# Protein content of commercial Brie cheese and its ripening microbes (rows 1–198 of 1388)

Brie is a soft cow's-milk cheese curdled with rennet and lactic acid bacteria and ripened under a white rind of the mould Penicillium camemberti, often with the yeast-like fungus Geotrichum candidum. The cheese was bead-lysed and digested as a whole, and peptides were matched against bovine proteins and the proteomes of the expected starter and ripening organisms. Milk proteins therefore appear alongside the enzymes and housekeeping proteins of the microbes that grew in the cheese.

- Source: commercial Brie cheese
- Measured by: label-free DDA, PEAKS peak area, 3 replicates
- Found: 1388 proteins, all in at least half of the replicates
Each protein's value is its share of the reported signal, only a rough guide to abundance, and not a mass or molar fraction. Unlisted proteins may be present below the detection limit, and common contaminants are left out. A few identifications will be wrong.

| rank | gene name | protein | organism | amount (%) | seen in |
| --- | --- | --- | --- | --- | --- |
| 1 | CSN1S2 | Alpha-S2-casein | Bos taurus | 58 | 3/3 |
| 2 | CSN3 | Kappa-casein | Bos taurus | 21 | 3/3 |
| 3 | LALBA | Alpha-lactalbumin | Bos taurus | 3.9 | 3/3 |
| 4 | LTF | Lactotransferrin | Bos taurus | 2.1 | 3/3 |
| 5 | ALB | Albumin | Bos taurus | 1.6 | 3/3 |
| 6 | PIGR | Polymeric immunoglobulin receptor | Bos taurus | 0.85 | 3/3 |
| 7 | CSN2 | Beta-casein | Bos taurus | 0.84 | 3/3 |
| 8 | BTN1A1 | Butyrophilin subfamily 1 member A1 | Bos taurus | 0.82 | 3/3 |
| 9 | A0AAA9TPF4 | Uncharacterized protein | Bos taurus | 0.8 | 3/3 |
| 10 | XDH | Xanthine dehydrogenase/oxidase | Bos taurus | 0.63 | 3/3 |
| 11 | CSN1S1 | Alpha-S1-casein | Bos taurus | 0.53 | 3/3 |
| 12 | PCAMFM013_S040g000017 | Peptide hydrolase | Penicillium camemberti | 0.51 | 3/3 |
| 13 | G5E5T5 | Ig-like domain-containing protein | Bos taurus | 0.48 | 3/3 |
| 14 | PCAMFM013_S010g000288 | Str. FM013 | Penicillium camemberti | 0.35 | 3/3 |
| 15 | A0A3Q1LPG0 | Ig-like domain-containing protein | Bos taurus | 0.34 | 3/3 |
| 16 | C3 | Complement C3 | Bos taurus | 0.32 | 3/3 |
| 17 | A0AAA9TP80 | Ig-like domain-containing protein | Bos taurus | 0.31 | 3/3 |
| 18 | LPO | Lactoperoxidase | Bos taurus | 0.3 | 3/3 |
| 19 | PCAMFM013_S014g000224 | Dipeptidyl-peptidase V | Penicillium camemberti | 0.3 | 3/3 |
| 20 | LPL | Lipoprotein lipase | Bos taurus | 0.29 | 3/3 |
| 21 | GLYCAM1 | Glycosylation-dependent cell adhesion molecule 1 | Bos taurus | 0.28 | 3/3 |
| 22 | PCAMFM013_S025g000047 | Str. FM013 | Penicillium camemberti | 0.25 | 3/3 |
| 23 | FABP3 | Fatty acid-binding protein, heart | Bos taurus | 0.21 | 3/3 |
| 24 | PCAMFM013_S021g000111 | Elongation factor 1-alpha | Penicillium camemberti | 0.12 | 3/3 |
| 25 | LOC100297192 | Ig-like domain-containing protein | Bos taurus | 0.12 | 3/3 |
| 26 | PCAMFM013_S025g000045 | Glyceraldehyde-3-phosphate dehydrogenase | Penicillium camemberti | 0.094 | 3/3 |
| 27 | PCAMFM013_S019g000130 | Aldehyde dehydrogenase | Penicillium camemberti | 0.091 | 3/3 |
| 28 | MFGE8 | Milk fat globule EGF and factor V/VIII domain containing | Bos taurus | 0.089 | 3/3 |
| 29 | PCAMFM013_S002g001041 | Malate dehydrogenase | Penicillium camemberti | 0.081 | 3/3 |
| 30 | ANG1 | Angiogenin-1 | Bos taurus | 0.08 | 3/3 |
| 31 | GP2 | Glycoprotein 2 | Bos taurus | 0.078 | 3/3 |
| 32 | PCAMFM013_S040g000012 | Translation elongation factor IF5A | Penicillium camemberti | 0.07 | 3/3 |
| 33 | PCAMFM013_S001g000925 | Glycoside hydrolase family 2 TIM barrel | Penicillium camemberti | 0.067 | 3/3 |
| 34 | PCAMFM013_S001g000257 | Ornithine aminotransferase | Penicillium camemberti | 0.066 | 3/3 |
| 35 | RNASE4 | Ribonuclease 4 | Bos taurus | 0.065 | 3/3 |
| 36 | groEL | Chaperonin GroEL | Streptococcus thermophilus | 0.065 | 3/3 |
| 37 | TF | Serotransferrin | Bos taurus | 0.064 | 3/3 |
| 38 | PCAMFM013_S033g000051 | NAD-specific glutamate dehydrogenase | Penicillium camemberti | 0.058 | 3/3 |
| 39 | CRISP3 | Cysteine-rich secretory protein 2 | Bos taurus | 0.054 | 3/3 |
| 40 | PCAMFM013_S039g000068 | Phosphoenolpyruvate carboxykinase (ATP) | Penicillium camemberti | 0.054 | 3/3 |
| 41 | PCAMFM013_S002g000592 | 5-methyltetrahydropteroyltriglutamate--homocysteine S-methyltransferase | Penicillium camemberti | 0.052 | 3/3 |
| 42 | PCAMFM013_S044g000059 | malate dehydrogenase | Penicillium camemberti | 0.05 | 3/3 |
| 43 | PCAMFM013_S005g000579 | Extracellular membrane protein CFEM domain | Penicillium camemberti | 0.05 | 3/3 |
| 44 | HHIPL2 | HHIP like 2 | Bos taurus | 0.049 | 3/3 |
| 45 | gapA1 | Glyceraldehyde-3-phosphate dehydrogenase | Streptococcus thermophilus | 0.049 | 3/3 |
| 46 | PCAMFM013_S052g000025 | 1 3-beta-glucanosyltransferase | Penicillium camemberti | 0.044 | 3/3 |
| 47 | PCAMFM013_S005g000069 | RNA recognition motif glycine rich protein | Penicillium camemberti | 0.043 | 3/3 |
| 48 | B2M | Beta-2-microglobulin | Bos taurus | 0.041 | 3/3 |
| 49 | A0A3Q1MU93 | Beta-2-microglobulin | Bos taurus | 0.041 | 3/3 |
| 50 | PCAMFM013_S012g000353 | ATP synthase subunit alpha | Penicillium camemberti | 0.041 | 3/3 |
| 51 | PCAMFM013_S044g000002 | Formate dehydrogenase | Penicillium camemberti | 0.041 | 3/3 |
| 52 | PCAMFM013_S003g000074 | glucan 1 3-beta-glucosidase | Penicillium camemberti | 0.04 | 3/3 |
| 53 | PCAMFM013_S012g000315 | Cytochrome b5 | Penicillium camemberti | 0.037 | 3/3 |
| 54 | PCAMFM013_S012g000087 | Short-chain dehydrogenase/reductase SDR | Penicillium camemberti | 0.037 | 3/3 |
| 55 | PCAMFM013_S011g000156 | Elongation factor 2 | Penicillium camemberti | 0.037 | 3/3 |
| 56 | SCGB1D | Secretoglobin family 1D member | Bos taurus | 0.037 | 3/3 |
| 57 | B4GALT1 | Beta-1,4-galactosyltransferase 1 | Bos taurus | 0.036 | 3/3 |
| 58 | PCAMFM013_S001g000843 | beta-glucosidase | Penicillium camemberti | 0.035 | 3/3 |
| 59 | clpL | ATP-dependent proteinase ATP-binding subunit | Streptococcus thermophilus | 0.034 | 3/3 |
| 60 | PCAMFM013_S002g000690 | Porin eukaryotic type | Penicillium camemberti | 0.032 | 3/3 |
| 61 | PCAMFM013_S006g000226 | Citrate synthase | Penicillium camemberti | 0.031 | 3/3 |
| 62 | PCAMFM013_S002g000704 | Str. FM013 | Penicillium camemberti | 0.031 | 3/3 |
| 63 | PCAMFM013_S035g000067 | ATP synthase subunit beta | Penicillium camemberti | 0.03 | 3/3 |
| 64 | PCAMFM013_S017g000269 | Cerato-platanin | Penicillium camemberti | 0.03 | 3/3 |
| 65 | PCAMFM013_S027g000120 | non-chaperonin molecular chaperone ATPase | Penicillium camemberti | 0.03 | 3/3 |
| 66 | PCAMFM013_S021g000067 | Enolase | Penicillium camemberti | 0.028 | 3/3 |
| 67 | tuf | Elongation factor Tu | Streptococcus thermophilus | 0.028 | 3/3 |
| 68 | LOC524810 | Ig-like domain-containing protein | Bos taurus | 0.027 | 3/3 |
| 69 | CD36 | Platelet glycoprotein 4 | Bos taurus | 0.027 | 3/3 |
| 70 | PCAMFM013_S024g000177 | Heat shock protein Hsp70 | Penicillium camemberti | 0.027 | 3/3 |
| 71 | PCAMFM013_S019g000131 | alcohol dehydrogenase | Penicillium camemberti | 0.026 | 3/3 |
| 72 | QSOX1 | Sulfhydryl oxidase | Bos taurus | 0.026 | 3/3 |
| 73 | PCAMFM013_S036g000048 | Nucleoside diphosphate kinase | Penicillium camemberti | 0.026 | 3/3 |
| 74 | PCAMFM013_S010g000257 | Pyruvate carboxylase | Penicillium camemberti | 0.025 | 3/3 |
| 75 | PCAMFM013_S050g000012 | Nucleotide-binding alpha-beta plait | Penicillium camemberti | 0.025 | 3/3 |
| 76 | JCHAIN | Joining chain of multimeric IgA and IgM | Bos taurus | 0.024 | 3/3 |
| 77 | PCAMFM013_S038g000035 | Str. FM013 | Penicillium camemberti | 0.024 | 3/3 |
| 78 | ABCG2 | ATP binding cassette subfamily G member 2 | Bos taurus | 0.024 | 3/3 |
| 79 | eno | Enolase | Streptococcus thermophilus | 0.024 | 3/3 |
| 80 | HSTN | Histatherin | Bos taurus | 0.024 | 3/3 |
| 81 | PCAMFM013_S001g000763 | Fructose-bisphosphate aldolase | Penicillium camemberti | 0.023 | 3/3 |
| 82 | CREG1 | Cellular repressor of E1A stimulateds 1 | Bos taurus | 0.022 | 3/3 |
| 83 | PCAMFM013_S026g000103 | Extracellular membrane protein CFEM domain | Penicillium camemberti | 0.022 | 3/3 |
| 84 | PCAMFM013_S001g000105 | Peptidyl-prolyl cis-trans isomerase | Penicillium camemberti | 0.022 | 3/3 |
| 85 | FGG | Fibrinogen gamma-B chain | Bos taurus | 0.022 | 3/3 |
| 86 | LOC100848610 | Lipocalin/cytosolic fatty-acid binding domain-containing protein | Bos taurus | 0.021 | 3/3 |
| 87 | PCAMFM013_S003g000263 | Phosphoglycerate kinase | Penicillium camemberti | 0.021 | 3/3 |
| 88 | PCAMFM013_S007g000322 | Band 7 protein | Penicillium camemberti | 0.021 | 3/3 |
| 89 | FGFBP1 | Fibroblast growth factor-binding protein 1 | Bos taurus | 0.021 | 3/3 |
| 90 | PCAMFM013_S004g000363 | Dihydrolipoyl dehydrogenase | Penicillium camemberti | 0.02 | 3/3 |
| 91 | PCAMFM013_S028g000108 | Aldehyde dehydrogenase | Penicillium camemberti | 0.018 | 3/3 |
| 92 | PCAMFM013_S001g000903 | ADP/ATP translocase | Penicillium camemberti | 0.018 | 3/3 |
| 93 | PCAMFM013_S018g000217 | Str. FM013 | Penicillium camemberti | 0.018 | 3/3 |
| 94 | A0A3Q1LWV8 | Ig-like domain-containing protein | Bos taurus | 0.018 | 3/3 |
| 95 | CRISPLD2 | Cysteine-rich secretory protein LCCL domain-containing 2 | Bos taurus | 0.018 | 3/3 |
| 96 | FABP4 | Fatty acid-binding protein, adipocyte | Bos taurus | 0.017 | 3/3 |
| 97 | PCAMFM013_S008g000111 | Glutathione S-transferase C-terminal | Penicillium camemberti | 0.017 | 3/3 |
| 98 | PCAMFM013_S015g000298 | Superoxide dismutase | Penicillium camemberti | 0.017 | 3/3 |
| 99 | PCAMFM013_S008g000012 | Heat shock protein Hsp70 | Penicillium camemberti | 0.017 | 3/3 |
| 100 | PCAMFM013_S008g000081 | Spermine synthase | Penicillium camemberti | 0.016 | 3/3 |
| 101 | PCAMFM013_S004g000681 | Plasma membrane ATPase | Penicillium camemberti | 0.016 | 3/3 |
| 102 | PCAMFM013_S013g000272 | Peptidase S28 | Penicillium camemberti | 0.016 | 3/3 |
| 103 | PCAMFM013_S001g000016 | Pyruvate kinase | Penicillium camemberti | 0.016 | 3/3 |
| 104 | katG | Catalase-peroxidase | Penicillium camemberti | 0.015 | 3/3 |
| 105 | PCAMFM013_S017g000140 | Triosephosphate isomerase | Penicillium camemberti | 0.015 | 3/3 |
| 106 | A0A3Q1LT19 | Ig-like domain-containing protein | Bos taurus | 0.015 | 3/3 |
| 107 | PCAMFM013_S032g000004 | Aspartate aminotransferase | Penicillium camemberti | 0.015 | 3/3 |
| 108 | PCAMFM013_S007g000039 | Citrate synthase | Penicillium camemberti | 0.015 | 3/3 |
| 109 | pyk | Pyruvate kinase | Streptococcus thermophilus | 0.015 | 3/3 |
| 110 | dnaK | Chaperone protein DnaK | Streptococcus thermophilus | 0.015 | 3/3 |
| 111 | PCAMFM013_S013g000255 | alpha alpha-trehalase | Penicillium camemberti | 0.014 | 3/3 |
| 112 | PCAMFM013_S002g000273 | Ribose/galactose isomerase | Penicillium camemberti | 0.014 | 3/3 |
| 113 | PCAMFM013_S013g000256 | Catalase | Penicillium camemberti | 0.014 | 3/3 |
| 114 | PCAMFM013_S050g000024 | Mitochondrial substrate carrier | Penicillium camemberti | 0.014 | 3/3 |
| 115 | PCAMFM013_S004g000193 | alpha-mannosidase | Penicillium camemberti | 0.014 | 3/3 |
| 116 | PCAMFM013_S003g000208 | Adenosylhomocysteinase | Penicillium camemberti | 0.014 | 3/3 |
| 117 | PCAMFM013_S004g000568 | 40S ribosomal protein S4 | Penicillium camemberti | 0.013 | 3/3 |
| 118 | PCAMFM013_S001g000094 | Ribosomal protein S21e | Penicillium camemberti | 0.013 | 3/3 |
| 119 | PCAMFM013_S015g000297 | Transaldolase | Penicillium camemberti | 0.013 | 3/3 |
| 120 | PCAMFM013_S011g000062 | Superoxide dismutase | Penicillium camemberti | 0.013 | 3/3 |
| 121 | PCAMFM013_S008g000047 | Sugar/inositol transporter | Penicillium camemberti | 0.013 | 3/3 |
| 122 | PCAMFM013_S001g000222 | 14-3-3 protein | Penicillium camemberti | 0.012 | 3/3 |
| 123 | groES | Co-chaperonin GroES | Streptococcus thermophilus | 0.012 | 3/3 |
| 124 | CD14 | Monocyte differentiation antigen CD14 | Bos taurus | 0.012 | 3/3 |
| 125 | AZGP1 | Alpha-2-glycoprotein 1 zinc-binding | Bos taurus | 0.012 | 3/3 |
| 126 | PCAMFM013_S006g000457 | Actin/actin-like | Penicillium camemberti | 0.012 | 3/3 |
| 127 | SPP1 | Osteopontin | Bos taurus | 0.012 | 3/3 |
| 128 | PCAMFM013_S019g000071 | Probable glucan endo-1 3-beta-glucosidase eglC | Penicillium camemberti | 0.012 | 3/3 |
| 129 | DV451_000525 | Elongation factor 1-alpha | Geotrichum candidum | 0.012 | 2/3 |
| 130 | PCAMFM013_S007g000056 | Cytochrome b-c1 complex subunit 2 mitochondrial | Penicillium camemberti | 0.012 | 3/3 |
| 131 | PCAMFM013_S009g000386 | Chaperonin Cpn60/TCP-1 | Penicillium camemberti | 0.012 | 3/3 |
| 132 | PCAMFM013_S005g000094 | Beta-hexosaminidase | Penicillium camemberti | 0.011 | 3/3 |
| 133 | CATHL1 | Cathelicidin-1 | Bos taurus | 0.011 | 3/3 |
| 134 | A0AAA9SP68 | Ig-like domain-containing protein | Bos taurus | 0.011 | 3/3 |
| 135 | ldh | L-lactate dehydrogenase | Streptococcus thermophilus | 0.011 | 3/3 |
| 136 | PCAMFM013_S005g000505 | Aconitate hydratase mitochondrial | Penicillium camemberti | 0.011 | 3/3 |
| 137 | PCAMFM013_S005g000297 | WD40/YVTN repeat-like-containing domain | Penicillium camemberti | 0.011 | 3/3 |
| 138 | PCAMFM013_S001g000864 | 40S ribosomal protein S3 | Penicillium camemberti | 0.011 | 3/3 |
| 139 | FGB | Fibrinogen beta chain | Bos taurus | 0.011 | 3/3 |
| 140 | PCAMFM013_S006g000420 | Translation elongation factor EF1B gamma chain conserved | Penicillium camemberti | 0.011 | 3/3 |
| 141 | PAEP | Progestagen-associated endometrial protein | Bos taurus | 0.011 | 3/3 |
| 142 | rpsE | Small ribosomal subunit protein uS5 | Streptococcus thermophilus | 0.011 | 3/3 |
| 143 | NPC2 | NPC intracellular cholesterol transporter 2 | Bos taurus | 0.011 | 3/3 |
| 144 | PCAMFM013_S005g000429 | Ribosome maturation protein SBDS N-terminal | Penicillium camemberti | 0.011 | 3/3 |
| 145 | stu1199 | YrdC-like domain-containing protein | Streptococcus thermophilus | 0.01 | 3/3 |
| 146 | PCAMFM013_S015g000188 | 4-aminobutyrate aminotransferase | Penicillium camemberti | 0.01 | 3/3 |
| 147 | P31098 | Osteopontin-K | Bos taurus | 0.01 | 3/3 |
| 148 | CD9 | CD9 molecule | Bos taurus | 0.01 | 3/3 |
| 149 | fba | Fructose-bisphosphate aldolase | Streptococcus thermophilus | 0.01 | 3/3 |
| 150 | PPIA | Peptidyl-prolyl cis-trans isomerase A | Bos taurus | 0.01 | 3/3 |
| 151 | gdhA | Glutamate dehydrogenase | Streptococcus thermophilus | 0.0098 | 3/3 |
| 152 | PCAMFM013_S005g000331 | methylmalonate-semialdehyde dehydrogenase (CoA acylating) | Penicillium camemberti | 0.0096 | 3/3 |
| 153 | PCAMFM013_S011g000313 | 6-phosphogluconate dehydrogenase decarboxylating | Penicillium camemberti | 0.0096 | 3/3 |
| 154 | HTRA1 | HtrA serine peptidase 1 | Bos taurus | 0.0096 | 3/3 |
| 155 | PCAMFM013_S012g000157 | Glycoside hydrolase family 43 | Penicillium camemberti | 0.0096 | 3/3 |
| 156 | PCAMFM013_S006g000222 | Malate synthase | Penicillium camemberti | 0.0095 | 3/3 |
| 157 | PCAMFM013_S004g000034 | Peptidase M20 | Penicillium camemberti | 0.0094 | 3/3 |
| 158 | PCAMFM013_S016g000247 | Thioredoxin | Penicillium camemberti | 0.0091 | 3/3 |
| 159 | PCAMFM013_S006g000257 | ATP synthase subunit d mitochondrial | Penicillium camemberti | 0.0089 | 3/3 |
| 160 | SLC34A2 | Sodium-dependent phosphate transport protein 2B | Bos taurus | 0.0088 | 3/3 |
| 161 | PCAMFM013_S002g000178 | Str. FM013 | Penicillium camemberti | 0.0086 | 3/3 |
| 162 | PCAMFM013_S001g000271 | Aminopeptidase | Penicillium camemberti | 0.0086 | 3/3 |
| 163 | RNASE1 | Ribonuclease pancreatic | Bos taurus | 0.0085 | 3/3 |
| 164 | PCAMFM013_S019g000178 | Glycosidase | Penicillium camemberti | 0.0084 | 3/3 |
| 165 | TIMP3 | Metalloproteinase inhibitor 3 | Bos taurus | 0.0084 | 3/3 |
| 166 | PCAMFM013_S008g000471 | S-adenosylmethionine synthase | Penicillium camemberti | 0.0083 | 3/3 |
| 167 | RPS1 | Small ribosomal subunit protein eS1 | Penicillium camemberti | 0.0082 | 3/3 |
| 168 | PCAMFM013_S013g000166 | mitochondrial processing peptidase | Penicillium camemberti | 0.0082 | 3/3 |
| 169 | FASN | Fatty acid synthase | Bos taurus | 0.0081 | 3/3 |
| 170 | pgk | Phosphoglycerate kinase | Streptococcus thermophilus | 0.008 | 3/3 |
| 171 | PCAMFM013_S032g000054 | Chaperone protein htpG | Penicillium camemberti | 0.0078 | 3/3 |
| 172 | PCAMFM013_S003g000113 | penicillopepsin | Penicillium camemberti | 0.0078 | 3/3 |
| 173 | PCAMFM013_S007g000149 | Tubulin beta chain | Penicillium camemberti | 0.0077 | 3/3 |
| 174 | PCAMFM013_S002g000341 | Mannitol-1-phosphate 5-dehydrogenase | Penicillium camemberti | 0.0077 | 3/3 |
| 175 | PCAMFM013_S018g000137 | Peptidase M18 aminopeptidase I | Penicillium camemberti | 0.0077 | 3/3 |
| 176 | PGLYRP1 | Peptidoglycan recognition protein 1 | Bos taurus | 0.0077 | 3/3 |
| 177 | PCAMFM013_S031g000044 | Sec63 domain | Penicillium camemberti | 0.0076 | 2/3 |
| 178 | PCAMFM013_S005g000384 | Ribosomal protein S13-like H2TH | Penicillium camemberti | 0.0075 | 3/3 |
| 179 | A0A3Q1MT50 | Ig-like domain-containing protein | Bos taurus | 0.0075 | 3/3 |
| 180 | PCAMFM013_S032g000079 | Ribosomal protein S15 | Penicillium camemberti | 0.0074 | 3/3 |
| 181 | RPS0 | Small ribosomal subunit protein uS2 | Penicillium camemberti | 0.0074 | 3/3 |
| 182 | PCAMFM013_S026g000072 | Str. FM013 | Penicillium camemberti | 0.0074 | 3/3 |
| 183 | RAB18 | RAB18 member RAS onco family | Bos taurus | 0.0073 | 3/3 |
| 184 | PCAMFM013_S004g000251 | Succinate dehydrogenase [ubiquinone] flavoprotein subunit mitochondrial | Penicillium camemberti | 0.0073 | 3/3 |
| 185 | DV451_000402 | Malate dehydrogenase | Geotrichum candidum | 0.0072 | 3/3 |
| 186 | AGPAT1 | 1-acylglycerol-3-phosphate O-acyltransferase 1 | Bos taurus | 0.007 | 3/3 |
| 187 | SERPING1 | Serpin family G member 1 | Bos taurus | 0.007 | 3/3 |
| 188 | PCAMFM013_S014g000240 | ATP synthase subunit gamma | Penicillium camemberti | 0.007 | 3/3 |
| 189 | CLU | Clusterin | Bos taurus | 0.0069 | 3/3 |
| 190 | CIDEA | Cell death inducing DFFA like effector a | Bos taurus | 0.0068 | 3/3 |
| 191 | PCAMFM013_S010g000410 | Ribosomal protein L7 eukaryotic | Penicillium camemberti | 0.0068 | 3/3 |
| 192 | FOLR3 | Folate receptor 3 | Bos taurus | 0.0068 | 3/3 |
| 193 | PCAMFM013_S019g000184 | Ribosomal protein S7 | Penicillium camemberti | 0.0067 | 3/3 |
| 194 | PCAMFM013_S003g000454 | Str. FM013 | Penicillium camemberti | 0.0067 | 3/3 |
| 195 | stu1986 | Stress response regulator gls24 homolog | Streptococcus thermophilus | 0.0066 | 3/3 |
| 196 | PCAMFM013_S039g000007 | alcohol oxidase | Penicillium camemberti | 0.0066 | 3/3 |
| 197 | PCAMFM013_S020g000087 | 40S ribosomal protein S8 | Penicillium camemberti | 0.0065 | 3/3 |
| 198 | CFB | Complement factor B | Bos taurus | 0.0064 | 3/3 |

Bovine caseins, alpha-lactalbumin, lactotransferrin and milk fat globule membrane proteins such as butyrophilin and xanthine oxidoreductase lead the list. Penicillium camemberti contributes many of the microbial identifications, including a peptide hydrolase and dipeptidyl-peptidase V, enzymes that fit its role in breaking down casein during ripening. Relative amounts among the caseins come from peptide signal and may not match their true proportions.